# TIF32 Eukaryotic translation initiation factor 3 subunit A in Rhodotorula toruloides

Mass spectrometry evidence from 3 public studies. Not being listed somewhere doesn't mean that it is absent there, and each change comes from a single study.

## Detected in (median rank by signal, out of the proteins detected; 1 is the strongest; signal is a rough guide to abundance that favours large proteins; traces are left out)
• cultured cells [no. 400 of 2800 (3 studies, 250 to 530)]

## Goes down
• 120 h stationary phase vs 48 h exponential phase — Rhodotorula toruloides cells grown on xylose in batch bioreactors — 2-fold (n=3)
• 168 h late stationary phase vs 48 h exponential phase — Rhodotorula toruloides cells grown on xylose in batch bioreactors — 2-fold (n=3)